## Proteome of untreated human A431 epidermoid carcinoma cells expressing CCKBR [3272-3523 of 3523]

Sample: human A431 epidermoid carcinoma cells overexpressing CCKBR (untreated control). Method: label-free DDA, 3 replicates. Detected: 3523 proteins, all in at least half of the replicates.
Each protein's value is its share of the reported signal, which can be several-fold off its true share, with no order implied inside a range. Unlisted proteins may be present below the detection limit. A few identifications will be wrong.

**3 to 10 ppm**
• ABCC1
• ABHD5
• ADO
• AGFG2
• ALG1
• ANAPC10
• ATG16L1
• BCL9L
• BIRC6
• BPHL
• CAAP1
• CHD1
• CHMP4A
• CLYBL
• CNOT10
• CNOT11
• COG2
• COG3
• COMMD10
• CTU2
• CUL5
• DCTN5
• DCUN1D5
• DDRGK1
• DDX10
• DESI1
• DLGAP4
• DNMBP
• DPH1
• DPYD
• E2F4
• EEF2K
• EHHADH
• EMC10
• EMC3
• ERCC1
• FBXO30
• FBXW9
• FCHO2
• FGF2
• FNTB
• FOXRED1
• FRYL
• FYTTD1
• GGA3
• GMEB1
• GPN3
• GUSB
• HDHD3
• HEATR6
• HECTD1
• HOOK2
• HPF1
• KIF1B
• KLC3
• KRI1
• LAMTOR3
• LARS2
• LDLR
• LGALSL
• LIG3
• LRCH3
• LRRC57
• LTN1
• MAP4K5
• MBNL2
• MED19
• MICU1
• MINPP1
• MLH1
• MLLT11
• MORC2
• MPG
• MSTO1
• MTA3
• MTMR14
• MYO5A
• MZT2B/MZT2A
• NCOA7
• NDUFAF5
• NF1
• NTHL1
• NUDT1
• NUDT9
• PALS1
• PARP9
• PAXBP1
• PCF11
• PDXP
• PHIP
• PHKG2
• PI4K2A
• PIK3CB
• PIP4K2C
• PKN1
• PLEK2
• POLR3A
• PPM1B
• PPP1R9B
• PPP4R3B
• PTPMT1
• PTPN23
• PUM2
• RAB32
• RAB9A
• RAD51
• RASA1
• RBKS
• RCC1L
• RELCH
• RHOT2
• RIF1
• RIOK2
• RIPK1
• RNF113A/RNF113B
• RPP25
• RPRD1A
• RPS6KA4
• RUNX2/RUNX3
• RXRA/RXRG/RXRB
• SHC1
• SKIC2
• SLC4A7
• SMG9
• SNX8
• SPOUT1
• STK39
• TBP
• TMF1
• TRAPPC1
• TRIM47
• TRMT1L
• TTI1
• UBE4B
• UBL7
• URB2
• UTP6
• UTRN
• VAV2
• VPS18
• VPS33A
• VPS33B
• WASHC4
• YY1/ZFP42/YY2
• ZNF609

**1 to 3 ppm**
• ACAD10
• AFTPH
• ANAPC4
• ARFGEF1
• ASPSCR1
• BCS1L
• CDK5RAP2
• CHUK
• CIT
• CIZ1
• CMIP
• COG5
• CPS1
• CRADD
• CRCP
• CTNNAL1
• DAB2IP
• DAPK3/DAPK2
• DCAF1
• DDX60
• DENND4C
• DOCK9
• FANCD2
• FBXL15
• FBXO38
• FHOD1
• FST
• GCFC2
• GTF2H3
• GTPBP8
• HARS2
• HPS3
• HTT
• HYCC1
• IBA57
• IFT46
• IFT74
• INTS11
• INTS2
• INTS4
• KIF13B
• KIF3B
• KYAT1
• LMF2
• LPIN1
• MAD2L1BP
• MAP2K4
• MAP3K7
• MED23
• MKLN1
• MRPL52
• MTFP1
• MTOR
• NARS2
• NCAPG2
• NFKBIB
• NSMAF
• NSMCE4A
• OBSCN
• OSBPL2
• OSBPL8
• PARP4
• PI4KA
• PLEKHO2
• POLE
• PPP6R2
• PRAF2
• PTPRE
• PYURF
• RAB12
• RARS2
• RBFA
• RICTOR
• RMND5A
• RRAGC/RRAGD
• RRN3
• SCYL2
• SDHAF2
• SIPA1L3
• SMG1
• SMPD4
• SRPRA
• SRR
• SUN2
• TANC2
• TASOR
• TENT4B
• TMEM214
• TOM1L2
• TRAPPC5
• TRIP12
• TUBGCP3
• UBE3C
• URB1
• USP13
• USP16
• USP19
• USP22/USP27X
• VPS11
• VPS37C
• VPS39
• XPO6
• ZNF281

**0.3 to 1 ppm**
• COG1
• EXOC1
• RASA2
• ZNF592